# Saccharomyces cerevisiae IES4 Ino eighty subunit 4 [Q08561]

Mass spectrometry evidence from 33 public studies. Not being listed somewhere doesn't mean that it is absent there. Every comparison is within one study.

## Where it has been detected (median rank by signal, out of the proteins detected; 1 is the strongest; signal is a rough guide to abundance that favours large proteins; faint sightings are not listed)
- cultured cells: rank 2000 of 3700 (26 studies, middle half 1700 to 2400)

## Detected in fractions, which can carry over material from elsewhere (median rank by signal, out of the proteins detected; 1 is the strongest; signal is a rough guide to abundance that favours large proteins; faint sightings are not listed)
- cultured cells, nucleus: rank 600 of 3300 (1 study)

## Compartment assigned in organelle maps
- nucleus: yeast cells

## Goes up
- wild-type Saccharomyces cerevisiae cells grown in SCD medium; tunicamycin (4 h) vs untreated: 1.5× (n=4)
- Saccharomyces cerevisiae cells; 42 °C for 60 min vs 25 °C, Hsf1-depleted Msn2/4-deleted cells: 4.3× (n=3)
- Saccharomyces cerevisiae cells; 37 °C for 60 min vs 25 °C, Hsf1-depleted Msn2/4-deleted cells: 2.1× (n=3)
- Saccharomyces cerevisiae cells; Hsf1 depletion with Msn2/Msn4 deletion vs wild type, at 37 °C for 60 min: 3.3× (n=2)
- haploid Saccharomyces cerevisiae cells grown in SCD medium; prior heat shock vs no heat shock, 1 h glucose starvation: 2.7× (n=4)
- haploid Saccharomyces cerevisiae cells grown in SCD medium; prior heat shock vs no heat shock, 20 h glucose starvation: 2× (n=4)
- haploid Saccharomyces cerevisiae cells grown in SCD medium; prior heat shock vs no heat shock, 1 h glucose starvation with antimycin A: 1.6× (n=4)

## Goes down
- chromatin fraction of alpha-factor G1-arrested Saccharomyces cerevisiae cells; Zeocin vs untreated, in wild-type cells: 2.9× (n=3)
- Saccharomyces cerevisiae BY4741 yeast cells; spe1 deletion vs wild type, both under 6 h nitrogen starvation: 12× (n=4)

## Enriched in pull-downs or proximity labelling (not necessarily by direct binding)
- streptavidin pull-downs of desthiobiotin-labeled proteins from Saccharomyces cerevisiae cells; DestniID-Odc1 proximity labeling vs empty-vector control: quantified only in DestniID-Odc1 (n=3)

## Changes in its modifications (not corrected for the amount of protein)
- S25 phosphorylation (Q08561): Saccharomyces cerevisiae BY4741 cells; starvation vs exponential growth: 2.5× lower (n=2)